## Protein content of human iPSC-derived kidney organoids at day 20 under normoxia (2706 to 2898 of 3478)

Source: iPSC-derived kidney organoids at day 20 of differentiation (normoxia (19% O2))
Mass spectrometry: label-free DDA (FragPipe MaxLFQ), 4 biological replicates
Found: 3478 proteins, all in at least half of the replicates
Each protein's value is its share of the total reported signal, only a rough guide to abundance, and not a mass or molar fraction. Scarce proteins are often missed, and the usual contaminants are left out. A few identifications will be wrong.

| rank | gene name | protein | share (ppm) | detected in |
| --- | --- | --- | --- | --- |
| 2706 | RBM26 | RNA-binding protein 26 | 31 | 4/4 |
| 2707 | NFKB1 | Nuclear factor NF-kappa-B p105 subunit | 31 | 4/4 |
| 2708 | HSPA13 | Heat shock 70 kDa protein 13 | 31 | 4/4 |
| 2709 | NFU1 | NFU1 iron-sulfur cluster scaffold homolog, mitochondrial | 31 | 4/4 |
| 2710 | AGL | Glycogen debranching enzyme | 31 | 4/4 |
| 2711 | ZNF768 | Zinc finger protein 768 | 31 | 4/4 |
| 2712 | NXF1 | Nuclear RNA export factor 1 | 31 | 4/4 |
| 2713 | LIMD1 | LIM domain-containing protein 1 | 31 | 4/4 |
| 2714 | NUP54 | Nucleoporin p54 | 31 | 4/4 |
| 2715 | PCYT2 | Ethanolamine-phosphate cytidylyltransferase | 31 | 4/4 |
| 2716 | ACTA2 | Actin, aortic smooth muscle | 31 | 4/4 |
| 2717 | ROBO2 | Roundabout homolog 2 | 31 | 4/4 |
| 2718 | PCCB | Propionyl-CoA carboxylase beta chain, mitochondrial | 31 | 4/4 |
| 2719 | CCDC22 | Coiled-coil domain-containing protein 22 | 31 | 4/4 |
| 2720 | NDUFV1 | NADH dehydrogenase [ubiquinone] flavoprotein 1, mitochondrial | 31 | 4/4 |
| 2721 | POLR3C | DNA-directed RNA polymerase III subunit RPC3 | 31 | 4/4 |
| 2722 | CUX1 | Homeobox protein cut-like 1 | 31 | 4/4 |
| 2723 | CPT2 | Carnitine O-palmitoyltransferase 2, mitochondrial | 31 | 4/4 |
| 2724 | PCIF1 | mRNA (2'-O-methyladenosine-N(6)-)-methyltransferase | 31 | 4/4 |
| 2725 | ACTR10 | Actin-related protein 10 | 31 | 4/4 |
| 2726 | AGO2 | Protein argonaute-2 | 31 | 4/4 |
| 2727 | PHACTR4 | Phosphatase and actin regulator 4 | 31 | 3/4 |
| 2728 | RFC5 | Replication factor C subunit 5 | 31 | 4/4 |
| 2729 | DLG3 | Disks large homolog 3 | 31 | 4/4 |
| 2730 | PGGHG | Protein-glucosylgalactosylhydroxylysine glucosidase | 30 | 4/4 |
| 2731 | HMBS | Porphobilinogen deaminase | 30 | 4/4 |
| 2732 | IGFBP2 | Insulin-like growth factor-binding protein 2 | 30 | 4/4 |
| 2733 | CARS1 | Cysteine--tRNA ligase, cytoplasmic | 30 | 4/4 |
| 2734 | ROCK2 | Rho-associated protein kinase 2 | 30 | 4/4 |
| 2735 | PCCA | Propionyl-CoA carboxylase alpha chain, mitochondrial | 30 | 4/4 |
| 2736 | PAXBP1 | PAX3- and PAX7-binding protein 1 | 30 | 4/4 |
| 2737 | GMPPA | Mannose-1-phosphate guanylyltransferase regulatory subunit alpha | 30 | 3/4 |
| 2738 | PTGES2 | Prostaglandin E synthase 2 | 30 | 4/4 |
| 2739 | ARHGEF16 | Rho guanine nucleotide exchange factor 16 | 30 | 4/4 |
| 2740 | PREB | Guanine nucleotide-exchange factor SEC12 | 30 | 4/4 |
| 2741 | BROX | BRO1 domain-containing protein BROX | 30 | 4/4 |
| 2742 | POGLUT2 | Protein O-glucosyltransferase 2 | 30 | 4/4 |
| 2743 | EPHA4 | Ephrin type-A receptor 4 | 30 | 3/4 |
| 2744 | TAF7 | Transcription initiation factor TFIID subunit 7 | 30 | 4/4 |
| 2745 | DHPS | Deoxyhypusine synthase | 30 | 3/4 |
| 2746 | DSP | Desmoplakin | 30 | 4/4 |
| 2747 | FAF1 | FAS-associated factor 1 | 30 | 4/4 |
| 2748 | TRIM2 | Tripartite motif-containing protein 2 | 30 | 4/4 |
| 2749 | ASCC1 | Activating signal cointegrator 1 complex subunit 1 | 30 | 3/4 |
| 2750 | LNPEP | Leucyl-cystinyl aminopeptidase | 30 | 3/4 |
| 2751 | PHAX | Phosphorylated adapter RNA export protein | 30 | 3/4 |
| 2752 | GOLPH3 | Golgi phosphoprotein 3 | 30 | 4/4 |
| 2753 | TMEM9 | Proton-transporting V-type ATPase complex assembly regulator TMEM9 | 30 | 4/4 |
| 2754 | ZNF143 | Zinc finger protein 143 | 30 | 4/4 |
| 2755 | RRP12 | RRP12-like protein | 30 | 3/4 |
| 2756 | VIL1 | Villin-1 | 30 | 4/4 |
| 2757 | POGLUT1 | Protein O-glucosyltransferase 1 | 30 | 4/4 |
| 2758 | NCAPH | Condensin complex subunit 2 | 30 | 4/4 |
| 2759 | WDR37 | WD repeat-containing protein 37 | 30 | 4/4 |
| 2760 | NFIB | Nuclear factor 1 B-type | 30 | 4/4 |
| 2761 | CWF19L1 | CWF19-like protein 1 | 30 | 4/4 |
| 2762 | UBL4A | Ubiquitin-like protein 4A | 30 | 4/4 |
| 2763 | NMNAT1 | Nicotinamide/nicotinic acid mononucleotide adenylyltransferase 1 | 30 | 4/4 |
| 2764 | MED30 | Mediator of RNA polymerase II transcription subunit 30 | 30 | 3/4 |
| 2765 | PPIC | Peptidyl-prolyl cis-trans isomerase C | 29 | 4/4 |
| 2766 | PIP4K2C | Phosphatidylinositol 5-phosphate 4-kinase type-2 gamma | 29 | 4/4 |
| 2767 | HMOX2 | Heme oxygenase 2 | 29 | 4/4 |
| 2768 | FNBP4 | Formin-binding protein 4 | 29 | 4/4 |
| 2769 | NAA50 | N-alpha-acetyltransferase 50 | 29 | 4/4 |
| 2770 | SLC2A1 | Solute carrier family 2, facilitated glucose transporter member 1 | 29 | 4/4 |
| 2771 | MEAF6 | Chromatin modification-related protein MEAF6 | 29 | 4/4 |
| 2772 | APIP | Methylthioribulose-1-phosphate dehydratase | 29 | 4/4 |
| 2773 | ASMTL | Probable bifunctional dTTP/UTP pyrophosphatase/methyltransferase protein | 29 | 4/4 |
| 2774 | NDUFA7 | NADH dehydrogenase [ubiquinone] 1 alpha subcomplex subunit 7 | 29 | 4/4 |
| 2775 | TSC22D2 | TSC22 domain family protein 2 | 29 | 4/4 |
| 2776 | EMC1 | ER membrane protein complex subunit 1 | 29 | 3/4 |
| 2777 | SLAIN2 | SLAIN motif-containing protein 2 | 29 | 4/4 |
| 2778 | TBCE | Tubulin-specific chaperone E | 29 | 4/4 |
| 2779 | BABAM1 | BRISC and BRCA1-A complex member 1 | 29 | 4/4 |
| 2780 | IAH1 | Isoamyl acetate-hydrolyzing esterase 1 homolog | 29 | 4/4 |
| 2781 | OARD1 | ADP-ribose glycohydrolase OARD1 | 29 | 4/4 |
| 2782 | GOLGA2 | Golgin subfamily A member 2 | 29 | 4/4 |
| 2783 | CHMP1A | Charged multivesicular body protein 1a | 29 | 4/4 |
| 2784 | PARD6B | Partitioning defective 6 homolog beta | 29 | 4/4 |
| 2785 | MRPS28 | Small ribosomal subunit protein bS1m | 29 | 4/4 |
| 2786 | ECHDC1 | Ethylmalonyl-CoA decarboxylase | 29 | 4/4 |
| 2787 | ANXA3 | Annexin A3 | 29 | 4/4 |
| 2788 | AKAP8 | A-kinase anchor protein 8 | 29 | 4/4 |
| 2789 | RNF7 | RING-box protein 2 | 29 | 4/4 |
| 2790 | NR2F6 | Nuclear receptor subfamily 2 group F member 6 | 29 | 4/4 |
| 2791 | TSSC4 | U5 small nuclear ribonucleoprotein TSSC4 | 29 | 2/4 |
| 2792 | CSK | Tyrosine-protein kinase CSK | 29 | 4/4 |
| 2793 | RRAS | Ras-related protein R-Ras | 29 | 4/4 |
| 2794 | STX5 | Syntaxin-5 | 29 | 4/4 |
| 2795 | AVEN | Cell death regulator Aven | 28 | 4/4 |
| 2796 | NDUFS1 | NADH-ubiquinone oxidoreductase 75 kDa subunit, mitochondrial | 28 | 4/4 |
| 2797 | NUFIP2 | FMR1-interacting protein NUFIP2 | 28 | 4/4 |
| 2798 | INTS3 | Integrator complex subunit 3 | 28 | 4/4 |
| 2799 | PAM16 | Mitochondrial import inner membrane translocase subunit TIM16 | 28 | 4/4 |
| 2800 | RBM15 | RNA-binding protein 15 | 28 | 4/4 |
| 2801 | MAGT1 | Dolichyl-diphosphooligosaccharide--protein glycosyltransferase subunit MAGT1 | 28 | 2/4 |
| 2802 | CPOX | Oxygen-dependent coproporphyrinogen-III oxidase, mitochondrial | 28 | 4/4 |
| 2803 | BCL9 | B-cell CLL/lymphoma 9 protein | 28 | 3/4 |
| 2804 | ITIH5 | Inter-alpha-trypsin inhibitor heavy chain H5 | 28 | 4/4 |
| 2805 | TUBAL3 | Tubulin alpha chain-like 3 | 28 | 3/4 |
| 2806 | NCBP3 | Nuclear cap-binding protein subunit 3 | 28 | 2/4 |
| 2807 | LMAN2L | VIP36-like protein | 28 | 4/4 |
| 2808 | CCNK | Cyclin-K | 28 | 2/4 |
| 2809 | URI1 | Unconventional prefoldin RPB5 interactor 1 | 28 | 3/4 |
| 2810 | EIF2AK2 | Interferon-induced, double-stranded RNA-activated protein kinase | 28 | 4/4 |
| 2811 | SEC24D | Protein transport protein Sec24D | 28 | 4/4 |
| 2812 | BCKDHA | 2-oxoisovalerate dehydrogenase subunit alpha, mitochondrial | 28 | 4/4 |
| 2813 | FMO1 | Flavin-containing monooxygenase 1 | 28 | 3/4 |
| 2814 | MAP2K1 | Dual specificity mitogen-activated protein kinase kinase 1 | 28 | 4/4 |
| 2815 | SENP3 | Sentrin-specific protease 3 | 28 | 4/4 |
| 2816 | RCOR2 | REST corepressor 2 | 28 | 3/4 |
| 2817 | LRRC1 | Leucine-rich repeat-containing protein 1 | 28 | 4/4 |
| 2818 | RAB2B | Ras-related protein Rab-2B | 28 | 3/4 |
| 2819 | BRD7 | Bromodomain-containing protein 7 | 28 | 3/4 |
| 2820 | MPHOSPH10 | U3 small nucleolar ribonucleoprotein protein MPP10 | 28 | 4/4 |
| 2821 | RPAP3 | RNA polymerase II-associated protein 3 | 28 | 4/4 |
| 2822 | RANBP9 | Ran-binding protein 9 | 28 | 4/4 |
| 2823 | FHL3 | Four and a half LIM domains protein 3 | 28 | 4/4 |
| 2824 | RAP1A | Ras-related protein Rap-1A | 28 | 3/4 |
| 2825 | POLD1 | DNA polymerase delta catalytic subunit | 28 | 4/4 |
| 2826 | DNMT1 | DNA (cytosine-5)-methyltransferase 1 | 28 | 4/4 |
| 2827 | USP9X | Ubiquitin carboxyl-terminal hydrolase 9X | 28 | 4/4 |
| 2828 | USP47 | Ubiquitin carboxyl-terminal hydrolase 47 | 28 | 4/4 |
| 2829 | COBLL1 | Cordon-bleu protein-like 1 | 28 | 4/4 |
| 2830 | INF2 | Inverted formin-2 | 28 | 4/4 |
| 2831 | CUL2 | Cullin-2 | 28 | 4/4 |
| 2832 | ARHGAP28 | Rho GTPase-activating protein 28 | 28 | 4/4 |
| 2833 | LGALS2 | Galectin-2 | 28 | 4/4 |
| 2834 | SBSPON | Somatomedin-B and thrombospondin type-1 domain-containing protein | 28 | 4/4 |
| 2835 | LANCL2 | LanC-like protein 2 | 28 | 4/4 |
| 2836 | PPP2R5E | Serine/threonine-protein phosphatase 2A 56 kDa regulatory subunit epsilon isoform | 28 | 4/4 |
| 2837 | PTN | Pleiotrophin | 27 | 4/4 |
| 2838 | DHX29 | ATP-dependent RNA helicase DHX29 | 27 | 4/4 |
| 2839 | NEDD4L | E3 ubiquitin-protein ligase NEDD4-like | 27 | 4/4 |
| 2840 | EFL1 | Elongation factor-like GTPase 1 | 27 | 4/4 |
| 2841 | MINPP1 | Multiple inositol polyphosphate phosphatase 1 | 27 | 3/4 |
| 2842 | SNAP29 | Synaptosomal-associated protein 29 | 27 | 4/4 |
| 2843 | AAMP | Angio-associated migratory cell protein | 27 | 4/4 |
| 2844 | PDCL3 | Phosducin-like protein 3 | 27 | 3/4 |
| 2845 | DUSP9 | Dual specificity protein phosphatase 9 | 27 | 4/4 |
| 2846 | GAK | Cyclin-G-associated kinase | 27 | 4/4 |
| 2847 | PPFIBP1 | Liprin-beta-1 | 27 | 4/4 |
| 2848 | RFX1 | MHC class II regulatory factor RFX1 | 27 | 4/4 |
| 2849 | GNA13 | Guanine nucleotide-binding protein subunit alpha-13 | 27 | 4/4 |
| 2850 | MMUT | Methylmalonyl-CoA mutase, mitochondrial | 27 | 4/4 |
| 2851 | TNFRSF10B | Tumor necrosis factor receptor superfamily member 10B | 27 | 4/4 |
| 2852 | HGD | Homogentisate 1,2-dioxygenase | 27 | 4/4 |
| 2853 | LDB1 | LIM domain-binding protein 1 | 27 | 4/4 |
| 2854 | PDXP | Chronophin | 27 | 4/4 |
| 2855 | ELMO2 | Engulfment and cell motility protein 2 | 27 | 4/4 |
| 2856 | ROCK1 | Rho-associated protein kinase 1 | 27 | 4/4 |
| 2857 | IFT25 | Intraflagellar transport protein 25 homolog | 27 | 4/4 |
| 2858 | AP3M1 | AP-3 complex subunit mu-1 | 27 | 4/4 |
| 2859 | KAT8 | Histone acetyltransferase KAT8 | 27 | 4/4 |
| 2860 | PKN2 | Serine/threonine-protein kinase N2 | 27 | 4/4 |
| 2861 | ARHGEF7 | Rho guanine nucleotide exchange factor 7 | 27 | 4/4 |
| 2862 | PPCS | Phosphopantothenate--cysteine ligase | 27 | 4/4 |
| 2863 | PPP1R18 | Phostensin | 27 | 4/4 |
| 2864 | ATL3 | Atlastin-3 | 27 | 3/4 |
| 2865 | MMS19 | MMS19 nucleotide excision repair protein homolog | 27 | 4/4 |
| 2866 | MRPS7 | Small ribosomal subunit protein uS7m | 27 | 4/4 |
| 2867 | DOCK1 | Dedicator of cytokinesis protein 1 | 27 | 4/4 |
| 2868 | RAB8A | Ras-related protein Rab-8A | 27 | 4/4 |
| 2869 | MRPL39 | Large ribosomal subunit protein mL39 | 27 | 4/4 |
| 2870 | CDK5 | Cyclin-dependent kinase 5 | 27 | 4/4 |
| 2871 | EIF2B1 | Translation initiation factor eIF2B subunit alpha | 27 | 4/4 |
| 2872 | SNTB2 | Beta-2-syntrophin | 26 | 3/4 |
| 2873 | EPHX1 | Epoxide hydrolase 1 | 26 | 4/4 |
| 2874 | YKT6 | Synaptobrevin homolog YKT6 | 26 | 4/4 |
| 2875 | LNPK | Endoplasmic reticulum junction formation protein lunapark | 26 | 4/4 |
| 2876 | RANBP2 | E3 SUMO-protein ligase RanBP2 | 26 | 4/4 |
| 2877 | NCOA3 | Nuclear receptor coactivator 3 | 26 | 2/4 |
| 2878 | RTCA | RNA 3'-terminal phosphate cyclase | 26 | 4/4 |
| 2879 | EXOSC7 | Exosome complex component RRP42 | 26 | 4/4 |
| 2880 | EXOC3 | Exocyst complex component 3 | 26 | 4/4 |
| 2881 | PSMG1 | Proteasome assembly chaperone 1 | 26 | 3/4 |
| 2882 | PBXIP1 | Pre-B-cell leukemia transcription factor-interacting protein 1 | 26 | 4/4 |
| 2883 | PLEKHA5 | Pleckstrin homology domain-containing family A member 5 | 26 | 4/4 |
| 2884 | SRGAP2 | SLIT-ROBO Rho GTPase-activating protein 2 | 26 | 4/4 |
| 2885 | STX8 | Syntaxin-8 | 26 | 4/4 |
| 2886 | IVD | Isovaleryl-CoA dehydrogenase, mitochondrial | 26 | 4/4 |
| 2887 | TNS3 | Tensin-3 | 26 | 4/4 |
| 2888 | RPS6KB1 | Ribosomal protein S6 kinase beta-1 | 26 | 3/4 |
| 2889 | DNAJC3 | DnaJ homolog subfamily C member 3 | 26 | 4/4 |
| 2890 | DNAJA3 | DnaJ homolog subfamily A member 3, mitochondrial | 26 | 4/4 |
| 2891 | PDGFRB | Platelet-derived growth factor receptor beta | 26 | 4/4 |
| 2892 | WAC | WW domain-containing adapter protein with coiled-coil | 26 | 4/4 |
| 2893 | SUMO3 | Small ubiquitin-related modifier 3 | 26 | 4/4 |
| 2894 | RAB11FIP1 | Rab11 family-interacting protein 1 | 26 | 4/4 |
| 2895 | SEL1L | Protein sel-1 homolog 1 | 26 | 4/4 |
| 2896 | EDC3 | Enhancer of mRNA-decapping protein 3 | 26 | 4/4 |
| 2897 | SEC62 | Translocation protein SEC62 | 26 | 4/4 |
| 2898 | PCGF2 | Polycomb group RING finger protein 2 | 26 | 3/4 |